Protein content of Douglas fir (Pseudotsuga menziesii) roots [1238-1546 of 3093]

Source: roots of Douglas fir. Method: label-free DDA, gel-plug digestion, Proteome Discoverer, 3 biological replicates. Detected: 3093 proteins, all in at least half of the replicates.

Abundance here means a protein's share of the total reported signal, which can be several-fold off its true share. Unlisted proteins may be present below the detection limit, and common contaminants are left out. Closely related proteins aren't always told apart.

Rank	Gene or accession	Description	Share (ppm)	Seen in
1238	PSME_00016773-RA	transcription initiation factor IIB	120	3/3
1239	PSME_00056562-RA	UDP-glycosyltransferase 73D1-like	120	3/3
1240	PSME_00013828-RA	beta-adaptin-like protein C	120	3/3
1241	PSME_00007870-RA	THO complex subunit 4D	120	3/3
1242	PSME_00045055-RA	putative 4-hydroxy-4-methyl-2-oxoglutarate aldolase 3	120	3/3
1243	PSME_00005680-RA	ADP,ATP carrier protein 3, mitochondrial	120	3/3
1244	PSME_00000191-RA	probable receptor-like protein kinase At5g15080	120	3/3
1245	PSME_00011670-RA	putative clathrin assembly protein At5g35200	120	3/3
1246	PSME_00008482-RA	3-oxoacyl-synthase III	120	3/3
1247	PSME_00053212-RA	caldesmon-like isoform X2	120	3/3
1248	PSME_00000198-RA	sorting nexin 1 isoform X1	120	3/3
1249	PSME_00006540-RA	MICOS complex subunit Mic10	120	3/3
1250	PSME_00006340-RA	Nucleic acid-binding, OB-fold-like protein	120	3/3
1251	PSME_00007238-RA	embryonic protein DC-8-like	120	3/3
1252	PSME_00045635-RA	40S ribosomal protein S18	120	3/3
1253	PSME_00012153-RA	peroxisomal acyl-coenzyme A oxidase 1	120	3/3
1254	PSME_00019283-RA	phosphoglucomutase, chloroplastic-like isoform X1	120	3/3
1255	PSME_00027111-RA	probable xyloglucan endotransglucosylase/hydrolase protein B	120	3/3
1256	PSME_00010813-RA	patellin-3-like isoform X1	120	3/3
1257	PSME_00049394-RA	ROP interactive partner 5 isoform 2	120	3/3
1258	PSME_00034982-RA	probable protein kinase At2g41970	120	3/3
1259	PSME_00020645-RA	protein TONNEAU 1a	120	3/3
1260	PSME_00045315-RA	protein CYPRO4	120	3/3
1261	PSME_00004931-RA	SGS domain-containing protein isoform 1	120	3/3
1262	PSME_00014443-RA	polyadenylate-binding protein RBP47B' isoform X1	120	3/3
1263	PSME_00036809-RA	nucleoside diphosphate kinase 2, chloroplastic	120	3/3
1264	PSME_00012513-RA	glutamate decarboxylase 1	120	3/3
1265	PSME_00041977-RA	homocysteine S-methyltransferase 2	120	3/3
1266	PSME_00018305-RA	probable nucleoredoxin 1	120	3/3
1267	PSME_00029161-RA	DNA repair protein recA homolog 3, mitochondrial isoform X1	120	3/3
1268	PSME_00010799-RA	phosducin-like protein 3 isoform X1	110	3/3
1269	PSME_00016744-RA	60S ribosomal protein L32-1	110	3/3
1270	PSME_00053986-RA	cinnamoyl-CoA reductase 1-like	110	3/3
1271	PSME_00024734-RA	UDP-arabinopyranose mutase 1	110	3/3
1272	PSME_00000474-RA	mitotic checkpoint protein BUB3.1	110	3/3
1273	PSME_00043956-RA	Nucleic acid-binding, OB-fold-like protein	110	3/3
1274	PSME_00017784-RA	eukaryotic translation initiation factor 3 subunit B	110	3/3
1275	PSME_00000476-RA	ATP-dependent chaperone ClpB	110	3/3
1276	PSME_00016677-RA	Eukaryotic translation initiation factor-related, putative isoform 3	110	3/3
1277	PSME_00037307-RA	ornithine aminotransferase, mitochondrial-like	110	3/3
1278	PSME_00031210-RA	protein EARLY RESPONSIVE TO DEHYDRATION 15-like	110	3/3
1279	PSME_00052104-RA	protein mago nashi homolog	110	3/3
1280	PSME_00034797-RA	glycine cleavage system H protein, mitochondrial-like	110	3/3
1281	PSME_00027953-RA	CLP protease proteolytic subunit 2	110	3/3
1282	PSME_00041931-RA	heterogeneous nuclear ribonucleoprotein U-like protein 1 isoform X1	110	3/3
1283	PSME_00002423-RA	ribosome-recycling factor, chloroplastic isoform X1	110	3/3
1284	PSME_00002681-RA	hydroquinone glucosyltransferase-like	110	3/3
1285	PSME_00007605-RA		110	3/3
1286	PSME_00029244-RA	nucleolin	110	3/3
1287	PSME_00012516-RA	alpha-glucan phosphorylase, H isozyme-like	110	3/3
1288	PSME_00011062-RA	NEDD8-activating enzyme E1 catalytic subunit	110	3/3
1289	PSME_00042409-RA	60S ribosomal protein L7-2	110	3/3
1290	PSME_00005898-RA	probable prolyl 4-hydroxylase 6	110	3/3
1291	PSME_00007847-RA	AP-2 complex subunit alpha-1	110	3/3
1292	PSME_00018691-RA	ATP-dependent Clp protease proteolytic subunit 2, mitochondrial-like	110	3/3
1293	PSME_00012354-RA		110	3/3
1294	PSME_00032790-RA	formate--tetrahydrofolate ligase-like	110	3/3
1295	PSME_00000155-RA	probable leucine-rich repeat receptor-like protein kinase At1g35710	110	3/3
1296	PSME_00032929-RA	cytosolic Fe-S cluster assembly factor NBP35	110	3/3
1297	PSME_00033683-RA	fibrous sheath CABYR-binding protein-like isoform X1	110	3/3
1298	PSME_00012533-RA	40S ribosomal protein S2-2-like	110	3/3
1299	PSME_00012512-RA	NAD-dependent malic enzyme 62 kDa isoform, mitochondrial	110	3/3
1300	PSME_00008032-RA	heat-shock protein, putative	110	3/3
1301	PSME_00015004-RA		110	3/3
1302	PSME_00033844-RA	uridine kinase-like protein 1, chloroplastic	110	3/3
1303	PSME_00037484-RA	KH domain-containing protein At4g18375-like	110	3/3
1304	PSME_00006933-RA	polyadenylate-binding protein RBP47 isoform X2	110	3/3
1305	PSME_00045996-RA	Ketose-bisphosphate aldolase class-II family protein isoform 1	110	3/3
1306	PSME_00031103-RA	MA3 domain-containing protein isoform 1	110	3/3
1307	PSME_00004104-RA	GTP-binding protein YPTM2	110	3/3
1308	PSME_00031690-RA	transcription factor BTF3 homolog 4-like isoform X1	110	3/3
1309	PSME_00020289-RA	uridine kinase-like protein 1, chloroplastic isoform X2	110	3/3
1310	PSME_00007963-RA	glycerate dehydrogenase isoform X1	110	3/3
1311	PSME_00003206-RA	pre-mRNA-processing factor 39	110	3/3
1312	PSME_00036308-RA	basic 7S globulin 2 precursor small subunit, putative	110	3/3
1313	PSME_00001084-RA	probable serine/threonine-protein kinase At4g35230	110	3/3
1314	PSME_00047097-RA	Acyl-activating enzyme 7	110	3/3
1315	PSME_00025796-RA	SEC1 family transport protein SLY1	110	3/3
1316	PSME_00010083-RA	tropinone reductase homolog At1g07440-like isoform X1	110	3/3
1317	PSME_00026580-RA	S-adenosylmethionine synthase 2	110	3/3
1318	PSME_00044855-RA	GDSL esterase/lipase At1g09390	110	3/3
1319	PSME_00054456-RA	proline-, glutamic acid- and leucine-rich protein 1-like	110	3/3
1320	PSME_00011968-RA	hemiasterlin resistant protein 1	110	3/3
1321	PSME_00044853-RA	1-aminocyclopropane-1-carboxylate oxidase 5	110	3/3
1322	PSME_00017126-RA	polyadenylation and cleavage factor homolog 4	110	3/3
1323	PSME_00011674-RA	haloacid dehalogenase-like hydrolase	110	3/3
1324	PSME_00040732-RA	probable phospholipid hydroperoxide glutathione peroxidase	110	3/3
1325	PSME_00008602-RA	elongation factor TuB, chloroplastic	110	3/3
1326	PSME_00028035-RA	actin cytoskeleton-regulatory complex protein PAN1	110	3/3
1327	PSME_00009108-RA	dynamin-related protein 3A	110	3/3
1328	PSME_00053409-RA		110	3/3
1329	PSME_00021882-RA	auxin-induced protein PCNT115-like isoform X1	110	3/3
1330	PSME_00020438-RA	aquaporin PIP1-3-like	100	3/3
1331	PSME_00049036-RA	probable methyltransferase PMT3	100	3/3
1332	PSME_00001833-RA	Rab2/RabB-family small GTPase	100	3/3
1333	PSME_00009697-RA	RNA-binding protein 8A	100	3/3
1334	PSME_00014555-RA	transcription factor BTF3 homolog 4-like isoform X2	100	3/3
1335	PSME_00021596-RA	U1 small nuclear ribonucleoprotein A-like isoform X1	100	3/3
1336	PSME_00006155-RA	probable Xaa-Pro aminopeptidase P	100	3/3
1337	PSME_00056352-RA	probable prefoldin subunit 2	100	3/3
1338	PSME_00048091-RA	hydroquinone glucosyltransferase-like	100	3/3
1339	PSME_00018200-RA	eukaryotic translation initiation factor 1A	100	3/3
1340	PSME_00052690-RA	galacturonosyltransferase 8	100	3/3
1341	PSME_00030564-RA	probable cytosolic oligopeptidase A	100	3/3
1342	PSME_00015624-RA	probable inactive receptor kinase At5g58300	100	3/3
1343	PSME_00003745-RA	L-gulonolactone oxidase	100	3/3
1344	PSME_00021791-RA	ubiquitin fusion degradation protein 1 homolog	100	3/3
1345	PSME_00048529-RA	tubulin alpha chain	100	3/3
1346	PSME_00032391-RA	exocyst complex component SEC10	100	3/3
1347	PSME_00047486-RA	methylcrotonoyl-CoA carboxylase beta chain, mitochondrial	100	3/3
1348	PSME_00001162-RA	sucrose synthase 2	100	3/3
1349	PSME_00047569-RA	glucan endo-1,3-beta-glucosidase-like	100	3/3
1350	PSME_00044715-RA	isoflavone reductase-like protein	100	3/3
1351	PSME_00011312-RA	plastidic glucose transporter 4-like	100	3/3
1352	PSME_00000549-RA	proline iminopeptidase	100	3/3
1353	PSME_00018592-RA	FRIGIDA-like protein 3	100	3/3
1354	PSME_00005413-RA	NPL4-like protein 1	100	3/3
1355	PSME_00022726-RA	bifunctional aspartate aminotransferase and glutamate/aspartate-prephenate aminotransferase-like	100	3/3
1356	PSME_00025221-RA	vesicle-associated protein 1-2	100	3/3
1357	PSME_00041811-RA	serine/threonine-protein phosphatase BSL3	100	3/3
1358	PSME_00000477-RA	chaperone protein ClpB1	100	3/3
1359	PSME_00035705-RA	arginine biosynthesis bifunctional protein ArgJ, chloroplastic	100	3/3
1360	PSME_00019895-RA	malate dehydrogenase, mitochondrial-like	100	3/3
1361	PSME_00017410-RA	phosphoenolpyruvate carboxykinase	100	3/3
1362	PSME_00013252-RA	protein STRUBBELIG-RECEPTOR FAMILY 8	100	3/3
1363	PSME_00031331-RA	alpha-1,4-glucan-protein synthase	99	3/3
1364	PSME_00029160-RA	eukaryotic translation initiation factor 1A	99	3/3
1365	PSME_00031559-RA	probable methyltransferase PMT21	99	3/3
1366	PSME_00049880-RA	nuclear pore complex protein NUP93A	99	3/3
1367	PSME_00050168-RA	deoxyuridine 5'-triphosphate nucleotidohydrolase	99	3/3
1368	PSME_00021084-RA	cysteine proteinase RD21a-like	99	3/3
1369	PSME_00018920-RA	2-oxoglutarate dehydrogenase, mitochondrial-like	98	3/3
1370	PSME_00044856-RA	acetyl-CoA carboxylase 1-like	98	3/3
1371	PSME_00022324-RA	D-3-phosphoglycerate dehydrogenase 1, chloroplastic	97	3/3
1372	PSME_00009571-RA	alpha-L-arabinofuranosidase 1	97	3/3
1373	PSME_00006922-RA	N-alpha-acetyltransferase 15, NatA auxiliary subunit-like isoform X2	97	3/3
1374	PSME_00049674-RA	alkaline/neutral invertase CINV2-like	97	3/3
1375	PSME_00025367-RA	succinate dehydrogenase subunit 5, mitochondrial	97	3/3
1376	PSME_00009107-RA	dynamin-related protein 3A	97	3/3
1377	PSME_00004180-RA	probable 26S proteasome non-ATPase regulatory subunit 3	97	3/3
1378	PSME_00036403-RA	long chain acyl-CoA synthetase 9, chloroplastic-like	97	3/3
1379	PSME_00015876-RA	peptidyl-prolyl cis-trans isomerase CYP22	97	3/3
1380	PSME_00008307-RA	BAG family molecular chaperone regulator 4 isoform X1	97	3/3
1381	PSME_00047697-RA	ubiquitin-conjugating enzyme E2 27 isoform X1	96	3/3
1382	PSME_00043417-RA	probable 6-phosphogluconolactonase 4, chloroplastic-like	96	3/3
1383	PSME_00044312-RA	beta-adaptin-like protein A	96	3/3
1384	PSME_00038780-RA	ATP-dependent zinc metalloprotease FTSH 10, mitochondrial-like	96	3/3
1385	PSME_00029989-RA	pectinesterase 31	96	3/3
1386	PSME_00030435-RA	allantoate deiminase	96	3/3
1387	PSME_00033328-RA	BSD domain-containing protein 1-like	96	3/3
1388	PSME_00018543-RA	2-isopropylmalate synthase 2, chloroplastic-like	95	3/3
1389	PSME_00042725-RA	60S ribosomal protein L26-1	95	3/3
1390	PSME_00037495-RA	VHS domain-containing protein At3g16270 isoform X1	95	3/3
1391	PSME_00025971-RA	methionine aminopeptidase 1A	95	3/3
1392	PSME_00020973-RA	random slug protein 5-like	95	3/3
1393	PSME_00004358-RA	serine hydroxymethyltransferase 4 isoform X1	95	3/3
1394	PSME_00006402-RA	putative G3BP-like protein isoform X1	95	3/3
1395	PSME_00044587-RA	tetratricopeptide repeat protein 1	95	3/3
1396	PSME_00050400-RA	dnaJ homolog subfamily B member 4	95	3/3
1397	PSME_00019307-RA	serine hydroxymethyltransferase 4	95	3/3
1398	PSME_00033602-RA	cationic peroxidase 1	95	3/3
1399	PSME_00009207-RA	endoplasmic reticulum-Golgi intermediate compartment protein 3	94	3/3
1400	PSME_00022433-RA	ubiquitin carboxyl-terminal hydrolase 14	94	3/3
1401	PSME_00027238-RA	plant UBX domain-containing protein 8-like	94	3/3
1402	PSME_00011257-RA	actin-like isoform X1	94	3/3
1403	PSME_00035325-RA	subtilisin-like protease	94	3/3
1404	PSME_00020687-RA	Periplasmic beta-glucosidase	94	3/3
1405	PSME_00010362-RA	alpha-glucan water dikinase, chloroplastic	93	3/3
1406	PSME_00000925-RA	L-ascorbate oxidase homolog isoform X1	93	3/3
1407	PSME_00014444-RA	polyadenylate-binding protein RBP47B' isoform X2	93	3/3
1408	PSME_00017046-RA	heat shock 70 kDa protein, mitochondrial	93	3/3
1409	PSME_00010906-RA	acetolactate synthase small subunit 1, chloroplastic-like	93	3/3
1410	PSME_00018319-RA	peptidyl-prolyl cis-trans isomerase NIMA-interacting 4	93	3/3
1411	PSME_00048762-RA	beta-amylase 1, chloroplastic	93	3/3
1412	PSME_00002021-RA	serine carboxypeptidase-like 45	93	3/3
1413	PSME_00011256-RA	Chaperone binding,ATPase activators	93	3/3
1414	PSME_00037609-RA	lipoamide acyltransferase component of branched-chain alpha-keto acid dehydrogenase complex, mitochondrial	93	3/3
1415	PSME_00013340-RA	serine/threonine-protein kinase HT1	93	3/3
1416	PSME_00016777-RA	16.9 kDa class I heat shock protein 1-like	92	2/3
1417	PSME_00019416-RA	cyprosin	92	3/3
1418	PSME_00026098-RA	fimbrin-2	92	3/3
1419	PSME_00013075-RA	thioredoxin reductase NTRB-like	92	3/3
1420	PSME_00024602-RA	patellin-3	92	3/3
1421	PSME_00029091-RA	signal recognition particle subunit SRP68	92	3/3
1422	PSME_00031065-RA	UDP-glycosyltransferase 74F1-like	92	3/3
1423	PSME_00007744-RA	probable inactive receptor kinase At5g10020	92	3/3
1424	PSME_00034311-RA	glucan endo-1,3-beta-glucosidase 11-like isoform X1	92	3/3
1425	PSME_00042189-RA	ras-related protein RABH1e-like	91	3/3
1426	PSME_00054944-RA	UDP-glycosyltransferase 74E1	91	3/3
1427	PSME_00007376-RA	alpha carbonic anhydrase 7-like	91	3/3
1428	PSME_00028527-RA	lysosomal Pro-X carboxypeptidase isoform X1	91	3/3
1429	PSME_00018977-RA	putative methionine--tRNA ligase	91	3/3
1430	PSME_00004841-RA	protein PEROXIN-4 isoform X1	91	3/3
1431	PSME_00055738-RA	pathogenesis-related protein 5-like	91	3/3
1432	PSME_00004839-RA	V-type proton ATPase subunit C	91	3/3
1433	PSME_00006921-RA	N-alpha-acetyltransferase 16, NatA auxiliary subunit-like	91	3/3
1434	PSME_00023313-RA	copper chaperone for superoxide dismutase, chloroplastic isoform X1	91	3/3
1435	PSME_00006131-RA	V(D)J recombination-activating protein 2 isoform 3	91	3/3
1436	PSME_00055258-RA	kinesin light chain, putative	91	3/3
1437	PSME_00041249-RA	not_annotated	90	3/3
1438	PSME_00043872-RA	LOW QUALITY PROTEIN: phospholipase A1-IIdelta	90	3/3
1439	PSME_00047454-RA	peroxidase A2-like	90	3/3
1440	PSME_00030715-RA	developmentally-regulated G-protein 2	90	3/3
1441	PSME_00014544-RA	cell division cycle protein 48 homolog	90	3/3
1442	PSME_00030252-RA	probable enoyl-CoA hydratase, mitochondrial	90	3/3
1443	PSME_00014107-RA	chaperone protein ClpB3, chloroplastic	90	3/3
1444	PSME_00042741-RA	RAB GTPase B1C isoform 1	90	3/3
1445	PSME_00009614-RA	lysosomal beta glucosidase-like	89	3/3
1446	PSME_00006251-RA	26S proteasome regulatory subunit RPN13	89	3/3
1447	PSME_00011165-RA	not_annotated	89	3/3
1448	PSME_00015638-RA	vacuolar protein sorting-associated protein 4B-like	89	3/3
1449	PSME_00023998-RA	zinc ion-binding protein, putative	89	3/3
1450	PSME_00011437-RA	small heat shock protein, chloroplastic	89	3/3
1451	PSME_00056511-RA	aspartic proteinase nepenthesin-1-like	89	3/3
1452	PSME_00012373-RA	putative methyltransferase DDB_G0268948	89	3/3
1453	PSME_00034449-RA	G2484-1 protein, putative isoform 1	89	3/3
1454	PSME_00021451-RA	Uncharacterized protein TCM_040556	88	3/3
1455	PSME_00013240-RA	NADP-dependent malic enzyme	88	3/3
1456	PSME_00040617-RA	protein fluG isoform X3	88	3/3
1457	PSME_00020361-RA	Neutral/alkaline non-lysosomal ceramidase isoform 2	88	3/3
1458	PSME_00015950-RA	serine/threonine-protein kinase 16	88	3/3
1459	PSME_00033307-RA	Serine carboxypeptidase-like 35	88	3/3
1460	PSME_00034275-RA	dnaJ protein P58IPK homolog	88	3/3
1461	PSME_00056819-RA	ribosomal L1 domain-containing protein 1 isoform X1	87	3/3
1462	PSME_00035382-RA	ATP-dependent zinc metalloprotease FTSH 5, mitochondrial	87	3/3
1463	PSME_00004737-RA	prohibitin-1, mitochondrial	87	3/3
1464	PSME_00018770-RA	ATP synthase CF1 beta chain (chloroplast)	87	3/3
1465	PSME_00045686-RA	lon protease homolog, mitochondrial-like, partial	87	3/3
1466	PSME_00037499-RA	37S ribosomal protein S9, mitochondrial	87	3/3
1467	PSME_00024557-RA	histone H3.3	87	2/3
1468	PSME_00025997-RA	peptide methionine sulfoxide reductase B5-like isoform X1	87	3/3
1469	PSME_00003605-RA	asparagine--tRNA ligase, cytoplasmic 1 isoform X2	87	3/3
1470	PSME_00017996-RA	CUGBP Elav-like family member 5	87	3/3
1471	PSME_00017396-RA	ureidoglycolate hydrolase, putative	86	3/3
1472	PSME_00038713-RA	LOW QUALITY PROTEIN: serine/threonine-protein kinase ATR-like	86	3/3
1473	PSME_00049299-RA	probable peroxidase 61	86	3/3
1474	PSME_00004883-RA	carbonic anhydrase 2-like	86	3/3
1475	PSME_00017374-RA	glucan endo-1,3-beta-glucosidase-like	86	3/3
1476	PSME_00011086-RA	60S ribosomal protein L7a	86	3/3
1477	PSME_00026049-RA	not_annotated	86	3/3
1478	PSME_00030232-RA	probable aquaporin PIP2-8	86	3/3
1479	PSME_00046118-RA	LOW QUALITY PROTEIN: poly(rC)-binding protein 4	86	3/3
1480	PSME_00012232-RA	SH3 domain-containing protein isoform 3	86	3/3
1481	PSME_00033648-RA	small nuclear ribonucleoprotein E isoform X1	86	3/3
1482	PSME_00026301-RA	leucine-rich repeat extensin-like protein 4	86	3/3
1483	PSME_00047800-RA	Nucleolar RNA-binding Nop10p family protein	85	3/3
1484	PSME_00023257-RA	vacuolar protein sorting-associated protein 4-like	85	3/3
1485	PSME_00029229-RA	Calcium-binding EF-hand family protein	85	3/3
1486	PSME_00052472-RA	scopoletin glucosyltransferase	85	3/3
1487	PSME_00018616-RA	endoglucanase 24-like	85	3/3
1488	PSME_00010733-RA	trans-cinnamate 4-monooxygenase	85	3/3
1489	PSME_00017414-RA	peroxidase 41-like	84	3/3
1490	PSME_00041041-RA	clavaminate synthase-like protein At3g21360	84	3/3
1491	PSME_00022398-RA	cysteine desulfurase 2, chloroplastic	84	3/3
1492	PSME_00031100-RA	cyclic phosphodiesterase	84	3/3
1493	PSME_00023803-RA	acetyl-CoA carboxylase 1-like	84	3/3
1494	PSME_00024376-RA	mitogen-activated protein kinase kinase 6	84	3/3
1495	PSME_00026250-RA	Lipid transfer protein	84	3/3
1496	PSME_00007671-RA	catalase isozyme 1-like	83	3/3
1497	PSME_00001914-RA	thiol protease aleurain-like	83	3/3
1498	PSME_00001965-RA	Desiccation-related protein PCC13-62	83	3/3
1499	PSME_00006546-RA	dnaJ homolog subfamily C member 16-like isoform X2	83	3/3
1500	PSME_00052572-RA	zerumbone synthase	83	3/3
1501	PSME_00053816-RA	Nucleic acid-binding, OB-fold-like protein	83	3/3
1502	PSME_00025090-RA	probable L-ascorbate peroxidase 4-like	82	3/3
1503	PSME_00019641-RA	guanine nucleotide-binding protein subunit beta-2	82	3/3
1504	PSME_00042207-RA	uncharacterized acetyltransferase At3g50280	82	3/3
1505	PSME_00002158-RA	DNA replication licensing factor MCM4	82	3/3
1506	PSME_00000974-RA	signal recognition particle receptor subunit beta-like	82	3/3
1507	PSME_00018767-RA	acetyl-CoA carboxylase beta subunit (chloroplast)	82	3/3
1508	PSME_00022759-RA	quinone oxidoreductase-like protein 2 homolog	81	3/3
1509	PSME_00045857-RA	ornithine carbamoyltransferase, chloroplastic	81	3/3
1510	PSME_00037936-RA	BAG family molecular chaperone regulator 7-like	81	3/3
1511	PSME_00004871-RA	alpha-galactosidase 1-like isoform X1	81	3/3
1512	PSME_00047111-RA	transcription factor Pur-alpha 1-like isoform X1	81	3/3
1513	PSME_00038346-RA	leukotriene A-4 hydrolase homolog	81	3/3
1514	PSME_00056101-RA	mitochondrial import inner membrane translocase subunit TIM17-2-like	81	3/3
1515	PSME_00041450-RA	UDP-glycosyltransferase 74F2-like	80	3/3
1516	PSME_00040287-RA	26S proteasome non-ATPase regulatory subunit 1 homolog A-like	80	3/3
1517	PSME_00024987-RA	cationic peroxidase 1-like	80	3/3
1518	PSME_00006330-RA		80	3/3
1519	PSME_00000641-RA	Uncharacterized protein L484_007981	80	2/3
1520	PSME_00048815-RA	DNA-directed RNA polymerases II, IV and V subunit 3	80	3/3
1521	PSME_00015718-RA	3-isopropylmalate dehydrogenase 2, chloroplastic	80	3/3
1522	PSME_00033304-RA	60S ribosomal protein L35-like	80	3/3
1523	PSME_00019162-RA	probable L-ascorbate peroxidase 6, chloroplastic isoform X1	80	3/3
1524	PSME_00056854-RA	glycylpeptide N-tetradecanoyltransferase 1	80	3/3
1525	PSME_00007502-RA	mannose-1-phosphate guanyltransferase alpha isoform X1	80	3/3
1526	PSME_00020871-RA	dnaJ homolog subfamily C member 2	80	3/3
1527	PSME_00027658-RA	AAA-type ATPase family protein	79	3/3
1528	PSME_00036777-RA	tryptophan synthase beta chain 1-like	79	3/3
1529	PSME_00030812-RA	26S proteasome non-ATPase regulatory subunit 8 homolog A	79	3/3
1530	PSME_00019617-RA	adipocyte plasma membrane-associated protein-like	79	3/3
1531	PSME_00041582-RA	protein FAM188A	79	3/3
1532	PSME_00006668-RA	nuclear pore complex protein NUP155	79	3/3
1533	PSME_00030932-RA	probable serine/threonine-protein kinase At5g41260	79	3/3
1534	PSME_00044995-RA	activator of 90 kDa heat shock protein ATPase homolog	79	3/3
1535	PSME_00045694-RA	caffeoylshikimate esterase	79	3/3
1536	PSME_00005503-RA	12-oxophytodienoate reductase 2-like isoform X1	79	3/3
1537	PSME_00001016-RA	protein argonaute 10	79	3/3
1538	PSME_00015034-RA	UDP-sugar pyrophosphorylase	79	3/3
1539	PSME_00041704-RA	UDP-glycosyltransferase 74E1	78	3/3
1540	PSME_00039672-RA	stress-related protein-like	78	3/3
1541	PSME_00005472-RA	long chain acyl-CoA synthetase 4	78	3/3
1542	PSME_00052990-RA	mitochondrial import receptor subunit TOM20-like	78	3/3
1543	PSME_00003185-RA	WPP domain-interacting protein 2	78	3/3
1544	PSME_00033129-RA	phosphoinositide phospholipase C 2	78	3/3
1545	PSME_00043730-RA	grpE protein homolog, mitochondrial	78	3/3
1546	PSME_00000479-RA	DNA helicase, TBP-interacting protein	78	3/3